Thiosulfate sulfurtransferase (Tst) in Rattus norvegicus

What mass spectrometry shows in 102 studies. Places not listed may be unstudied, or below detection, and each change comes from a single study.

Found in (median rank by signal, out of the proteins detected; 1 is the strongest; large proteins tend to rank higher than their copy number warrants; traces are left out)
- kidney tubules | rank 29 of 5900 (1 study)
- glomerulus | rank 36 of 6200 (1 study)
- primary hepatocytes | rank 30 of 2200 (1 study)
- liver | rank 40 of 3000 (14 studies, middle half 31 to 59)
- kidney | rank 95 of 4000 (6 studies, 27 to 140)
- liver microtissues | rank 88 of 880 (1 study)
- cerebellar white matter | rank 240 of 4900 (1 study)
- spinal cord | rank 310 of 5500 (4 studies, 160 to 410)
- cerebral cortex | rank 280 of 3900 (1 study)
- right atrium | rank 360 of 5700 (1 study)
- left atrium | rank 390 of 5600 (1 study)
- ependymal cells | rank 180 of 1100 (1 study)
- left ventricle | rank 390 of 5400 (1 study)
- spinal dorsal horn | rank 220 of 1700 (1 study)
- Sertoli cells | rank 390 of 4400 (1 study)
- bronchoalveolar lavage fluid | rank 130 of 470 (1 study)
- medial amygdala | rank 430 of 4500 (1 study)
- right ventricle | rank 360 of 3200 (2 studies, 340 to 380)
- submandibular gland | rank 450 of 4700 (1 study)
- cerebellum molecular layer | rank 500 of 5100 (1 study)
- trigeminal ganglion | rank 510 of 4800 (1 study)
- testis | rank 420 of 3000 (4 studies, 320 to 490)
- frontal cortex | rank 600 of 5800 (2 studies, 570 to 640)
- lung | rank 580 of 5100 (3 studies, 440 to 650)
- brain | rank 480 of 3200 (9 studies, middle half 400 to 650)
- colon | rank 390 of 1800 (1 study)
- cochlea | rank 420 of 2000 (1 study)
- heart left ventricle | rank 540 of 3300 (4 studies, 310 to 1300)
- heart ventricle | rank 440 of 2100 (1 study)
- hippocampus | rank 650 of 4200 (10 studies, middle half 540 to 720)
- atrial cardiomyocytes | rank 700 of 4400 (1 study)
- heart | rank 490 of 2100 (14 studies, middle half 370 to 670)
- medial prefrontal cortex | rank 720 of 4500 (1 study)
- tibialis anterior muscle | rank 280 of 640 (1 study)
- skeletal muscle | rank 630 of 2600 (2 studies, 520 to 740)
- muscle | rank 470 of 1400 (1 study)
- gastrocnemius muscle | rank 250 of 400 (1 study)
- nucleus accumbens | rank 990 of 5900 (2 studies, 950 to 1000)
- prostate | rank 820 of 3900 (1 study)
- cortical neurons | rank 780 of 3300 (2 studies, 750 to 800)
- plantaris muscle | rank 450 of 1100 (1 study)
- cultured neuronal cells | rank 1200 of 6300 (1 study)
- neocortex | rank 840 of 3300 (1 study)
- ovary | rank 740 of 2400 (1 study)
- PC12 cells | rank 950 of 3700 (2 studies, 300 to 1600)
- cardiomyocytes | rank 990 of 3500 (4 studies, 620 to 1500)
- C6 cells | rank 470 of 770 (1 study)
- neurointermediate lobe of pituitary | rank 1500 of 7400 (2 studies, 1200 to 1800)
- spermatocytes | rank 1200 of 4300 (1 study)
- lateral septum | rank 1200 of 3800 (1 study)
- RCS cells | rank 1400 of 3400 (1 study)
- R28 cells | rank 1700 of 4200 (1 study)
- visual cortex | rank 1200 of 1900 (1 study)
- spleen | rank 1500 of 2600 (1 study)
- spermatids | rank 2200 of 4200 (1 study)
- heart primordium | rank 2800 of 7200 (1 study)
- INS-1E cells | rank 5700 of 10000 (1 study)

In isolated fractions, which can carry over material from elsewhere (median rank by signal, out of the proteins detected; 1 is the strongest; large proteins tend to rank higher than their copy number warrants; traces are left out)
- outer renal cortex, depleted of abundant proteins | rank 36 of 1500 (1 study)
- juxtamedullary renal cortex, depleted of abundant proteins | rank 41 of 1500 (1 study)
- kidney, mitochondria | rank 70 of 810 (1 study)
- primary hepatocytes, culture medium | rank 88 of 720 (1 study)
- frontal cortex, synaptosomes | rank 550 of 6700 (1 study)
- liver, microsomes | rank 740 of 5400 (1 study)
- striatum, membranes | rank 500 of 2400 (1 study)
- hippocampus, synaptoneurosomes | rank 660 of 3800 (1 study)
- hippocampus, synaptosomes | rank 500 of 2100 (1 study)
- prefrontal cortex, synaptosomes | rank 490 of 1800 (1 study)

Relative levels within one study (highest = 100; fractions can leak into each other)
- liver 100, kidney 45, testis 10, heart 8, down to spleen 1
- kidney 100, testis 20, lung 14, skeletal muscle 13
- liver 100, kidney 60, testis 13, brain 10

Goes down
- angiotumoroid (tumor cells plus microvascular fragments) vs microvascular fragment spheroid, in angiotumoroids of primary rat breast tumor cells co-cultured with adipose-derived microvascular fragments in low-attachment culture vs spheroids of rat adipose-derived microvascular fragments grown in low-attachment culture: quantified only in MVF spheroid (n=4)

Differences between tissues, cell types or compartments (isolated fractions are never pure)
- brain vs liver, in Rattus norvegicus: 8.1× lower (n=3)
- cardiac fibroblasts vs cardiomyocytes, in Rattus norvegicus: 6.9× lower (n=3)
- kidney vs lung, in Rattus norvegicus: 7.6× higher (n=8, technical repeats)
- kidney vs liver, in Rattus norvegicus: 1.7× lower (n=3)
- tubules vs glomeruli, after ex vivo perifusion, in Rattus norvegicus: 1.9× higher (n=3)
- liver vs brain, in Rattus norvegicus: 12× higher (n=8, technical repeats)
- lung vs kidney, in Rattus norvegicus: 7.6× lower (n=4)
- skeletal muscle vs liver, both fresh frozen, in Rattus norvegicus: 13× lower (n=4)
- leg muscle vs kidney, in Rattus norvegicus: 7.3× lower (n=4)
- testis vs liver, both fresh frozen, in Rattus norvegicus: 6.9× lower (n=4)
- testis vs kidney, in Rattus norvegicus: 4.9× lower (n=4)
- testis vs liver, in Rattus norvegicus: 6.7× lower (n=3)